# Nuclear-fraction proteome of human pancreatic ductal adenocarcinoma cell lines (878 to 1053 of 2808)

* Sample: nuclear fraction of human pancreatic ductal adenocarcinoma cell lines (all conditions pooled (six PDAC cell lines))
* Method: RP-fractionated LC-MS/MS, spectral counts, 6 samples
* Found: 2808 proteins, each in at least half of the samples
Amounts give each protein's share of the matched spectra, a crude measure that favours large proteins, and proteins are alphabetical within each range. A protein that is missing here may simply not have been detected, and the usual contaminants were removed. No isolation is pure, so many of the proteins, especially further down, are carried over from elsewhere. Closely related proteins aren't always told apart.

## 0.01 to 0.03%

| symbol | protein | annotated in |
| --- | --- | --- |
| AIFM1 | Apoptosis-inducing factor 1, mitochondrial | mitochondrion and cytoplasm |
| APMAP | Adipocyte plasma membrane-associated protein | membrane |
| APOO | MICOS complex subunit MIC26 | mitochondrion and secreted |
| ARL1 | ADP-ribosylation factor-like protein 1 | Golgi and membrane |
| ATP2B1 | Plasma membrane calcium-transporting ATPase 1 | cell membrane and basolateral cell membrane |
| BAK1 | Bcl-2 homologous antagonist/killer | mitochondrion |
| BCAS2 | Pre-mRNA-splicing factor SPF27 | nucleus and nucleolus |
| BCLAF1 | Bcl-2-associated transcription factor 1 | cytoplasm and nucleus |
| CAPRIN1 | Caprin-1 | cytoplasm and cytoplasmic ribonucleoprotein granule |
| CCAR1 | Cell division cycle and apoptosis regulator protein 1 | cytoplasm and perinuclear region |
| CCDC90B | Coiled-coil domain-containing protein 90B, mitochondrial | mitochondrion |
| CDC73 | Parafibromin | nucleus |
| CDCP1 | CUB domain-containing protein 1 | cell membrane and secreted |
| CHID1 | Chitinase domain-containing protein 1 | secreted and lysosome |
| CLPTM1L | Lipid scramblase CLPTM1L | endoplasmic reticulum |
| CNP | 2',3'-cyclic-nucleotide 3'-phosphodiesterase | membrane and melanosome |
| COX15 | Heme A synthase COX15 | mitochondrion |
| COX7C | Cytochrome c oxidase subunit 7C, mitochondrial | mitochondrion |
| CTBP1 | C-terminal-binding protein 1 | cytoplasm and nucleus |
| CTNNBL1 | Beta-catenin-like protein 1 | nucleus and cytoplasm |
| CUL1 | Cullin-1 |  |
| CUL4A | Cullin-4A |  |
| DARS1 | Aspartate--tRNA ligase, cytoplasmic | cytoplasm and cytosol |
| DBN1 | Drebrin | cytoplasm and cell projection |
| DENR | Density-regulated protein | cytoplasm |
| DHRS9 | Dehydrogenase/reductase SDR family member 9 | microsome membrane and endoplasmic reticulum |
| DNAJA1 | DnaJ homolog subfamily A member 1 | membrane and cytoplasm |
| DNAJB1 | DnaJ homolog subfamily B member 1 | cytoplasm and nucleus |
| DNAJC19 | Mitochondrial import inner membrane translocase subunit TIM14 | mitochondrion |
| DSP | Desmoplakin | cell junction and desmosome |
| EIF2S1 | Eukaryotic translation initiation factor 2 subunit 1 | cytoplasm and stress granule |
| EIF3K | Eukaryotic translation initiation factor 3 subunit K | nucleus and cytoplasm |
| EIF4B | Eukaryotic translation initiation factor 4B |  |
| ELOVL1 | Very long chain fatty acid elongase 1 | endoplasmic reticulum |
| EPS8 | Epidermal growth factor receptor kinase substrate 8 | cytoplasm and cell cortex |
| ERG28 | Ergosterol biosynthetic protein 28 homolog | endoplasmic reticulum |
| ERMP1 | Endoplasmic reticulum metallopeptidase 1 | endoplasmic reticulum |
| ESD | S-formylglutathione hydrolase | cytoplasm and cytoplasmic vesicle |
| ESRP1 | Epithelial splicing regulatory protein 1 | nucleus |
| EXOC1 | Exocyst complex component 1 | midbody and midbody ring |
| EXOC3 | Exocyst complex component 3 | cytoplasm and perinuclear region |
| FAF2 | FAS-associated factor 2 | cytoplasm and lipid droplet |
| FARSB | Phenylalanine--tRNA ligase beta subunit | cytoplasm |
| FLOT1 | Flotillin-1 | cell membrane and endosome |
| GALNT7 | N-acetylgalactosaminyltransferase 7 | Golgi |
| GHITM | Growth hormone-inducible transmembrane protein | mitochondrion |
| GLRX3 | Glutaredoxin-3 | cytoplasm and cytosol |
| GNA11 | Guanine nucleotide-binding protein subunit alpha-11 | cell membrane and cytoplasm |
| GNG12 | Guanine nucleotide-binding protein G(I)/G(S)/G(O) subunit gamma-12 | cell membrane |
| GPRC5A | Retinoic acid-induced protein 3 | cell membrane and cytoplasmic vesicle membrane |
| H1-4 | Histone H1.4 | nucleus and chromosome |
| HACD3 | Very-long-chain (3R)-3-hydroxyacyl-CoA dehydratase 3 | endoplasmic reticulum |
| HADH | Hydroxyacyl-coenzyme A dehydrogenase, mitochondrial | mitochondrion |
| HUWE1 | E3 ubiquitin-protein ligase HUWE1 | cytoplasm and nucleus |
| IDH1 | Isocitrate dehydrogenase [NADP] cytoplasmic | cytoplasm and cytosol |
| IDH2 | Isocitrate dehydrogenase [NADP], mitochondrial | mitochondrion |
| INTS4 | Integrator complex subunit 4 | nucleus and cytoplasm |
| IRF2BP2 | Interferon regulatory factor 2-binding protein 2 | cytoplasm and nucleus |
| KARS1 | Lysine--tRNA ligase | cytoplasm and cytosol |
| KPNA6 | Importin subunit alpha-7 |  |
| LAMP1 | Lysosome-associated membrane glycoprotein 1 | lysosome and endosome membrane |
| LARS1 | Leucine--tRNA ligase, cytoplasmic | cytoplasm |
| LBR | Delta(14)-sterol reductase LBR | nucleus and endoplasmic reticulum |
| LCN2 | Neutrophil gelatinase-associated lipocalin | secreted and cytoplasmic granule lumen |
| LDLR | Low-density lipoprotein receptor | cell membrane and membrane |
| LPCAT2 | Lysophosphatidylcholine acyltransferase 2 | endoplasmic reticulum and Golgi |
| LRRC47 | Leucine-rich repeat-containing protein 47 |  |
| LSM2 | U6 snRNA-associated Sm-like protein LSm2 | nucleus |
| MAN2A1 | Alpha-mannosidase 2 | Golgi |
| MAVS | Mitochondrial antiviral-signaling protein | mitochondrion and peroxisome |
| MCM2 | DNA replication licensing factor MCM2 | nucleus and chromosome |
| MDH1 | Malate dehydrogenase, cytoplasmic | cytoplasm and cytosol |
| MGAT1 | Alpha-1,3-mannosyl-glycoprotein 2-beta-N-acetylglucosaminyltransferase | Golgi and cytoplasm |
| MPV17 | Mitochondrial inner membrane protein Mpv17 | mitochondrion |
| MRPL17 | Large ribosomal subunit protein bL17m | mitochondrion |
| MRPL19 | Large ribosomal subunit protein bL19m | mitochondrion |
| MRPL20 | Large ribosomal subunit protein bL20m | mitochondrion |
| MRPL23 | Large ribosomal subunit protein uL23m | mitochondrion |
| MRPL39 | Large ribosomal subunit protein mL39 | mitochondrion |
| MRPL40 | Large ribosomal subunit protein mL40 | mitochondrion |
| MRPL45 | Large ribosomal subunit protein mL45 | mitochondrion |
| MRPL49 | Large ribosomal subunit protein mL49 | mitochondrion |
| MRPS25 | Small ribosomal subunit protein mS25 | mitochondrion |
| MRPS26 | Small ribosomal subunit protein mS26 | mitochondrion |
| MRPS30 | Large ribosomal subunit protein mL65 | mitochondrion |
| MRPS34 | Small ribosomal subunit protein mS34 | mitochondrion |
| MRPS7 | Small ribosomal subunit protein uS7m | mitochondrion |
| NAP1L1 | Isoform of P55209, Nucleosome assembly protein 1-like 1 |  |
| NDUFA13 | NADH dehydrogenase [ubiquinone] 1 alpha subcomplex subunit 13 | mitochondrion and nucleus |
| NDUFB1 | NADH dehydrogenase [ubiquinone] 1 beta subcomplex subunit 1 | mitochondrion |
| NDUFS8 | NADH dehydrogenase [ubiquinone] iron-sulfur protein 8, mitochondrial | mitochondrion |
| NDUFV2 | NADH dehydrogenase [ubiquinone] flavoprotein 2, mitochondrial | mitochondrion |
| NELFA | Negative elongation factor A | nucleus |
| NELFCD | Negative elongation factor C/D | nucleus |
| NGDN | Neuroguidin | nucleus and nucleolus |
| NIBAN2 | Protein Niban 2 | cytoplasm and cytosol |
| NSDHL | Sterol-4-alpha-carboxylate 3-dehydrogenase, decarboxylating | endoplasmic reticulum and lipid droplet |
| NSUN5 | 28S rRNA (cytosine-C(5))-methyltransferase | nucleus and nucleolus |
| NUP188 | Nucleoporin NUP188 | nucleus and nuclear pore complex |
| NUP54 | Nucleoporin p54 | nucleus and nuclear pore complex |
| OLA1 | Obg-like ATPase 1 | cytoplasm and nucleus |
| ORC2 | Origin recognition complex subunit 2 | nucleus |
| ORC5 | Origin recognition complex subunit 5 | nucleus and chromosome |
| PABPN1 | Polyadenylate-binding protein 2 | nucleus and cytoplasm |
| PAXBP1 | PAX3- and PAX7-binding protein 1 | nucleus |
| PCYOX1 | Prenylcysteine oxidase 1 | lysosome |
| PES1 | Pescadillo homolog | nucleus and nucleolus |
| PEX14 | Peroxisomal membrane protein PEX14 | peroxisome |
| PHGDH | D-3-phosphoglycerate dehydrogenase |  |
| PON2 | Serum paraoxonase/arylesterase 2 | membrane |
| PPA1 | Inorganic pyrophosphatase | cytoplasm |
| PPA2 | Inorganic pyrophosphatase 2, mitochondrial | mitochondrion |
| PRPF4 | U4/U6 small nuclear ribonucleoprotein Prp4 | nucleus |
| PRPF6 | Pre-mRNA-processing factor 6 | nucleus and nucleoplasm |
| PSMA4 | Proteasome subunit alpha type-4 | cytoplasm and nucleus |
| PSMB6 | Proteasome subunit beta type-6 | cytoplasm and nucleus |
| PSMC1 | 26S proteasome regulatory subunit 4 | cytoplasm and nucleus |
| PSMD3 | 26S proteasome non-ATPase regulatory subunit 3 |  |
| PTGES | Prostaglandin E synthase | membrane and cytoplasm |
| PXMP2 | Peroxisomal membrane protein 2 | peroxisome |
| QARS1 | Glutamine--tRNA ligase | cytoplasm and cytosol |
| RAB27B | Ras-related protein Rab-27B | membrane and late endosome |
| RAB34 | Ras-related protein Rab-34 | cytoplasm and Golgi |
| RALA | Ras-related protein Ral-A | cell membrane and cleavage furrow |
| RARRES1 | Retinoic acid receptor responder protein 1 | membrane and secreted |
| RBM10 | RNA-binding protein 10 | nucleus |
| RBM28 | RNA-binding protein 28 | nucleus and nucleolus |
| RBMX | RNA-binding motif protein, X chromosome | nucleus |
| RCC2 | Protein RCC2 | nucleus and nucleolus |
| RCN1 | Reticulocalbin-1 | endoplasmic reticulum |
| RCN2 | Reticulocalbin-2 | endoplasmic reticulum |
| RFC3 | Replication factor C subunit 3 | nucleus |
| RFC5 | Replication factor C subunit 5 | nucleus |
| RHOC | Rho-related GTP-binding protein RhoC | cell membrane and cleavage furrow |
| RPS15 | Small ribosomal subunit protein uS19 | cytoplasm |
| RPS16 | Small ribosomal subunit protein uS9 | cytoplasm and nucleus |
| RPS19 | Small ribosomal subunit protein eS19 | cytoplasm and nucleus |
| RRP1B | Ribosomal RNA processing protein 1 homolog B | nucleus and nucleolus |
| RRP7A | Ribosomal RNA-processing protein 7 homolog A | nucleus and nucleolus |
| S100A14 | Protein S100-A14 | cytoplasm |
| SAFB2 | Scaffold attachment factor B2 | cytoplasm and nucleus |
| SARS1 | Serine--tRNA ligase, cytoplasmic | cytoplasm and nucleus |
| SARS2 | Serine--tRNA ligase, mitochondrial | mitochondrion |
| SEPTIN10 | Septin-10 | cytoplasm and cytoskeleton |
| SF3B6 | Splicing factor 3B subunit 6 | nucleus |
| SGPL1 | Sphingosine-1-phosphate lyase 1 | endoplasmic reticulum |
| SLC25A22 | Mitochondrial glutamate carrier 1 | mitochondrion |
| SLC25A4 | ADP/ATP translocase 1 | mitochondrion and membrane |
| SNRNP70 | U1 small nuclear ribonucleoprotein 70 kDa | nucleus and nucleoplasm |
| SPATS2L | SPATS2-like protein | cytoplasm and nucleus |
| SPTBN2 | Spectrin beta chain, non-erythrocytic 2 | cytoplasm and cytoskeleton |
| SRSF1 | Serine/arginine-rich splicing factor 1 | cytoplasm and nucleus |
| SRSF6 | Serine/arginine-rich splicing factor 6 | nucleus |
| SSR1 | Translocon-associated protein subunit alpha | endoplasmic reticulum |
| STT3A | Dolichyl-diphosphooligosaccharide--protein glycosyltransferase subunit STT3A | endoplasmic reticulum |
| TARS1 | Threonine--tRNA ligase 1, cytoplasmic | cytoplasm |
| TFAM | Transcription factor A, mitochondrial | mitochondrion |
| TFIP11 | Tuftelin-interacting protein 11 | cytoplasm and nucleus |
| THEM6 | Protein THEM6 | secreted |
| THOC5 | THO complex subunit 5 | nucleus and cytoplasm |
| TMEM126A | Transmembrane protein 126A | mitochondrion |
| TMEM30A | Cell cycle control protein 50A | membrane and cell membrane |
| TMX2 | Thioredoxin-related transmembrane protein 2 | endoplasmic reticulum and mitochondrion |
| TNPO3 | Transportin-3 | nucleus and cytoplasm |
| TP53BP1 | TP53-binding protein 1 | nucleus and chromosome |
| TRAP1 | Heat shock protein 75 kDa, mitochondrial | mitochondrion |
| TRIP12 | E3 ubiquitin-protein ligase TRIP12 | nucleus and nucleoplasm |
| TUBB3 | Tubulin beta-3 chain | cytoplasm and cytoskeleton |
| TUBB4A | Tubulin beta-4A chain | cytoplasm and cytoskeleton |
| UGDH | UDP-glucose 6-dehydrogenase |  |
| UGT1A10 | UDP-glucuronosyltransferase 1A10 | endoplasmic reticulum |
| URB2 | Unhealthy ribosome biogenesis protein 2 homolog | nucleus and nucleolus |
| USP7 | Ubiquitin carboxyl-terminal hydrolase 7 | nucleus and cytoplasm |
| VASP | Vasodilator-stimulated phosphoprotein | cytoplasm and cytoskeleton |
| WBP11 | WW domain-binding protein 11 | nucleus and cytoplasm |
| ZCCHC8 | Zinc finger CCHC domain-containing protein 8 | nucleus and nucleoplasm |